== Replication protein A subunit (RPA1), Bos taurus [Q0VCV0] ==

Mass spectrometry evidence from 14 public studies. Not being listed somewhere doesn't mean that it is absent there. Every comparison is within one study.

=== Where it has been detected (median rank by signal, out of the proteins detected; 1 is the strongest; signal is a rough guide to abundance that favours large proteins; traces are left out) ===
- myoblasts  #660 of 4800 (1 study)
- MDBK cells  #800 of 3100 (1 study)
- MDBK cells (Bos taurus with Caprine alphaherpesvirus 1)  #810 of 3100 (1 study)
- oocytes  #470 of 840 (1 study)
- kidney  #1300 of 5200 (1 study)
- granulosa cells  #1200 of 4100 (1 study)
- arcuate nucleus  #1200 of 4300 (1 study)
- submandibular gland  #1200 of 3100 (1 study)
- testis  #1600 of 4400 (1 study)
- blastocyst  #1100 of 2200 (2 studies)
- anterior pituitary  #1600 of 3800 (1 study)
- cumulus cells  #1300 of 2100 (1 study)
- rumen epithelium  #1600 of 3000 (1 study)

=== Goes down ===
- conventional differentiation medium vs undifferentiated myoblasts in myoblast medium — primary bovine myoblast lines derived from skeletal muscle and expanded in culture — 1.7-fold (n=2)

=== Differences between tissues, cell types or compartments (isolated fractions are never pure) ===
- endometrium vs oviduct — Bos taurus decellularized extracellular matrix — 1.8-fold higher (n=10)